FOXK1 overexpression in mouse CD4+ T cells after 24 hours of CD3/CD28 activation (rows 1–137 of 274)

Primary mouse CD4+ T cells were transduced with a Foxk1-expressing vector or an empty vector and then activated through CD3 and CD28 for 24 hours. Whole-cell proteomes of the two groups were then compared. FOXK1 is a forkhead transcription factor implicated in metabolic regulation.

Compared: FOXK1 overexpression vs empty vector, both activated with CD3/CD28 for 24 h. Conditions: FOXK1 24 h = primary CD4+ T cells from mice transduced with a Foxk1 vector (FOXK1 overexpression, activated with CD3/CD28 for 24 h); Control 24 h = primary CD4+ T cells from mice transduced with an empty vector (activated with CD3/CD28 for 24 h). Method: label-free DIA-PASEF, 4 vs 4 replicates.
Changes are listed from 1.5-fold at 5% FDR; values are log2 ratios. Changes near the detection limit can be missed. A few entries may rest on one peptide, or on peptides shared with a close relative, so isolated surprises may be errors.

Of 7863 proteins tested, 133 were higher and 141 lower in “FOXK1 24 h” than in “Control 24 h”.

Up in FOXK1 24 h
Symbol,Name,Log2 fold change,Consistent replicates,q
Foxk1,Forkhead box protein K1,+3.3,4/4,3e-05
Siglec5,Sialic acid-binding Ig-like lectin 5,+1.7,4/4,0.0003
Crabp2,Cellular retinoic acid-binding protein 2,+1.5,4/4,2e-06
Gstt1,Glutathione S-transferase theta-1,+1.5,4/4,4e-05
Atp1b1,Sodium/potassium-transporting ATPase subunit beta-1,+1.5,4/4,3e-05
Slc39a4,Zinc transporter ZIP4,+1.4,4/4,3e-05
Ptprk,Receptor-type tyrosine-protein phosphatase kappa,+1.3,4/4,0.01
Serpinb1a,Leukocyte elastase inhibitor A,+1.3,4/4,0.0006
Prag1,Inactive tyrosine-protein kinase PRAG1,+1.3,4/4,0.03
Cemip2,Cell surface hyaluronidase,+1.2,4/4,5e-05
Eomes,Eomesodermin homolog,+1.2,4/4,0.0003
Cask,Peripheral plasma membrane protein CASK,+1.2,2/2,0.04
Mt3,Metallothionein-3,+1.2,4/4,0.0004
Synpo,Synaptopodin,+1.2,4/4,3e-05
Cd70,CD70 antigen,+1.1,4/4,0.0004
Ly6c1,Lymphocyte antigen 6C1,+1.1,4/4,0.001
Ces2c,Acylcarnitine hydrolase,+1.1,4/4,0.004
Spred1,"Sprouty-related, EVH1 domain-containing protein 1",+1.1,4/4,0.02
Nmes1,Normal mucosa of esophagus-specific gene 1 protein,+1.1,4/4,0.0001
Cth,Cystathionine gamma-lyase,+1.1,4/4,0.0002
Ccl1,C-C motif chemokine 1,+1.1,4/4,5e-05
Ifrd1,Interferon-related developmental regulator 1,+1.1,4/4,0.0003
Cpeb4,Cytoplasmic polyadenylation element-binding protein 4,+1.1,4/4,0.0009
Lpin2,phosphatidate phosphatase,+1.1,4/4,0.03
Chchd10,Coiled-coil-helix-coiled-coil-helix domain containing 10,+1.0,4/4,0.005
Il5,Interleukin-5,+1.0,4/4,0.004
Cfap418,Cilia- and flagella-associated protein 418,+1.0,4/4,0.002
Chst11,Carbohydrate sulfotransferase 11,+1.0,4/4,0.002
Epsti1,Epithelial-stromal interaction protein 1,+1.0,4/4,0.0005
Gas2l3,GAS2-like protein 3,+1.0,4/4,0.0004
Cd80,T-lymphocyte activation antigen CD80,+0.9,4/4,0.0001
Pgk2,Phosphoglycerate kinase 2,+0.9,4/4,0.04
Runx2,Runt-related transcription factor,+0.9,4/4,0.002
Atox1,Copper transport protein ATOX1,+0.9,4/4,0.02
Ulbp1,UL16 binding protein 1,+0.9,4/4,0.0005
Cobll1,Cobl-like 1,+0.9,4/4,0.002
Plxnd1,Plexin-D1,+0.9,4/4,0.004
Ifng,Interferon gamma,+0.9,4/4,0.002
Ier5,Immediate early response gene 5 protein,+0.9,4/4,0.02
Il4,Interleukin-4,+0.9,4/4,0.002
Gpr183,G-protein coupled receptor 183,+0.9,4/4,0.005
Ebi3,Interleukin-27 subunit beta,+0.9,4/4,0.01
Zbp1,Z-DNA-binding protein 1,+0.9,4/4,0.0007
Slc37a2,Glucose-6-phosphate exchanger SLC37A2,+0.9,4/4,0.002
Angptl2,Angiopoietin-related protein 2,+0.9,4/4,0.02
E2f8,Transcription factor E2F8,+0.9,4/4,0.002
Mpzl2,Myelin protein zero-like protein 2,+0.9,4/4,0.003
Fgr,Tyrosine-protein kinase Fgr,+0.9,4/4,0.001
Ttc39c,Tetratricopeptide repeat protein 39C,+0.9,4/4,0.004
Fam120c,Constitutive coactivator of PPAR-gamma-like protein 2,+0.8,4/4,0.002
Marcks,Myristoylated alanine-rich C-kinase substrate,+0.8,4/4,0.0006
Inhba,Inhibin beta A chain,+0.8,4/4,0.04
Hyal2,Hyaluronidase-2,+0.8,3/3,0.01
Asb2,Ankyrin repeat and SOCS box protein 2,+0.8,4/4,0.007
Fastk,Fas-activated serine/threonine kinase,+0.8,4/4,0.04
Ptpn5,Tyrosine-protein phosphatase non-receptor type 5,+0.8,4/4,0.01
Sdcbp2,Syntenin-2,+0.8,4/4,0.007
Tom1,Target of Myb1 membrane trafficking protein,+0.8,4/4,0.001
Abhd5,1-acylglycerol-3-phosphate O-acyltransferase ABHD5,+0.8,4/4,0.01
Rab11fip4,Rab11 family-interacting protein 4,+0.8,4/4,0.01
Gnaq,Guanine nucleotide-binding protein G(q) subunit alpha,+0.8,4/4,9e-05
F830016B08Rik,Interferon-gamma-inducible GTPase Ifgga4 protein,+0.8,4/4,0.01
Snx16,Sorting nexin-16,+0.8,4/4,0.006
Zyx,Zyxin,+0.8,4/4,0.0008
Asph,Aspartyl/asparaginyl beta-hydroxylase,+0.8,4/4,0.009
Tnfrsf1b,Tumor necrosis factor receptor superfamily member 1B,+0.8,4/4,0.006
Calhm2,Calcium homeostasis modulator protein 2,+0.8,4/4,0.003
Q9CWU4,UPF0690 protein C1orf52 homolog,+0.8,4/4,0.0006
Cables2,CDK5 and ABL1 enzyme substrate 2,+0.8,3/3,0.03

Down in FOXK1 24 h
Gene,Protein,Log2 fold change,Consistent replicates,q
Ccl9,C-C motif chemokine 9,-1.8,4/4,0.0003
Lilrb4a,Leukocyte immunoglobulin-like receptor subfamily B member 4A,-1.5,4/4,0.001
Acot13,Acyl-coenzyme A thioesterase 13,-1.2,4/4,0.01
Napsa,Napsin-A,-1.2,3/3,0.008
S100a6,Protein S100-A6,-1.1,4/4,0.008
Sun2,SUN domain-containing protein 2,-1.1,4/4,4e-05
Cd69,Early activation antigen CD69,-1.1,4/4,4e-05
Gng2,Guanine nucleotide-binding protein G(I)/G(S)/G(O) subunit gamma-2,-1.1,4/4,0.01
Plaur,Urokinase plasminogen activator surface receptor,-1.0,2/2,0.007
Cyp2s1,Cytochrome P450 2S1,-1.0,4/4,0.001
Xcl1,Lymphotactin,-1.0,4/4,0.006
Acss1,"Acetyl-coenzyme A synthetase 2-like, mitochondrial",-1.0,4/4,3e-05
Fmo5,Flavin-containing monooxygenase 5,-1.0,2/2,0.002
Aldh2,"Aldehyde dehydrogenase, mitochondrial",-1.0,4/4,3e-05
Jaml,Junctional adhesion molecule-like,-1.0,4/4,0.0007
Gem,GTP-binding protein GEM,-1.0,4/4,0.008
Tnip3,TNFAIP3 interacting protein 3,-1.0,4/4,0.02
Cd27,CD27 antigen,-0.9,4/4,3e-05
Ccl4,C-C motif chemokine 4,-0.9,4/4,0.004
Gzme,Granzyme E,-0.9,3/3,0.04
Ecm1,Extracellular matrix protein 1,-0.9,3/3,0.0004
Sfxn3,Sideroflexin-3,-0.9,4/4,0.0001
Hadhb,"Trifunctional enzyme subunit beta, mitochondrial",-0.9,4/4,0.001
Ivd,"Isovaleryl-CoA dehydrogenase, mitochondrial",-0.9,4/4,0.01
Ms4a4b,Chandra protein,-0.9,4/4,0.0003
TCAIM,"T-cell activation inhibitor, mitochondrial",-0.9,4/4,0.02
Cnrip1,CB1 cannabinoid receptor-interacting protein 1,-0.9,3/3,0.03
Spp2,Secreted phosphoprotein 24,-0.9,4/4,0.002
Stap1,Signal-transducing adaptor protein 1,-0.9,4/4,9e-05
Gimap7,"GTPase, IMAP family member 7",-0.9,4/4,2e-05
Lgals3,Galectin-3,-0.9,4/4,6e-05
Fgb,Fibrinogen beta chain,-0.9,4/4,0.003
Nudt15,Nucleotide triphosphate diphosphatase NUDT15,-0.9,2/2,0.02
Rnf19a,E3 ubiquitin-protein ligase RNF19A,-0.9,4/4,0.006
Col6a3,"Collagen, type VI, alpha 3",-0.8,4/4,0.002
Calcoco1,Calcium-binding and coiled-coil domain-containing protein 1,-0.8,4/4,0.0004
Postn,Periostin,-0.8,4/4,0.0003
Znf740,Zinc finger protein 740,-0.8,4/4,0.002
Scp2,Sterol carrier protein 2,-0.8,4/4,0.007
St8sia1,"Alpha-N-acetylneuraminide alpha-2,8-sialyltransferase",-0.8,4/4,0.01
Hbb-bs,Beta-globin,-0.8,4/4,0.03
Hacl1,2-hydroxyacyl-CoA lyase 1,-0.8,4/4,0.003
C3,Complement C3,-0.8,4/4,0.005
Ccr7,C-C chemokine receptor type 7,-0.8,4/4,0.001
Cpne2,Copine-2,-0.8,4/4,0.002
Arap2,"ArfGAP with RhoGAP domain, ankyrin repeat and PH domain 2",-0.8,4/4,0.01
Macroh2a1,Core histone macro-H2A.1,-0.8,4/4,0.009
Malt1,Mucosa-associated lymphoid tissue lymphoma translocation protein 1 homolog,-0.8,4/4,0.0001
Lcat,Phosphatidylcholine-sterol acyltransferase,-0.8,4/4,0.004
Col3a1,Collagen alpha-1(III) chain,-0.8,4/4,0.01
Lgals3bp,Galectin-3-binding protein,-0.8,4/4,4e-05
Nrm,Nurim,-0.8,4/4,0.001
Myo1e,Unconventional myosin-Ie,-0.8,4/4,0.0005
Trp53inp1,Tumor protein p53-inducible nuclear protein 1,-0.8,2/2,0.04
Pecam1,Platelet endothelial cell adhesion molecule,-0.8,4/4,0.02
Sp100,Nuclear antigen Sp100,-0.8,4/4,0.0004
Gimap6,GTPase IMAP family member 6,-0.8,4/4,0.0008
Gimap9,GTPase IMAP family member 9,-0.8,4/4,0.009
Serpinb6b,NK13,-0.8,4/4,6e-05
Prxl2a,Peroxiredoxin-like 2A,-0.8,4/4,0.0003
Nme4,"Nucleoside diphosphate kinase, mitochondrial",-0.7,4/4,0.0006
Fga,Fibrinogen alpha chain,-0.7,4/4,0.04
B4galt7,"Beta-1,4-galactosyltransferase 7",-0.7,2/2,0.01
Icam2,Intercellular adhesion molecule 2,-0.7,4/4,0.0006
Igfbp2,Insulin-like growth factor-binding protein 2,-0.7,4/4,0.0003
Hexa,Beta-hexosaminidase subunit alpha,-0.7,4/4,0.002
Itm2a,Integral membrane protein 2A,-0.7,4/4,0.007
Gimap4,GTPase IMAP family member 4,-0.7,4/4,5e-05

With FOXK1 overexpressed, the early activation marker CD69 is lower, while Eomes, IL-5 and CCL1 are higher. Several mitochondrial fatty-acid and branched-chain oxidation enzymes decrease modestly: the trifunctional enzyme subunits Hadha and Hadhb, Acads and Ivd.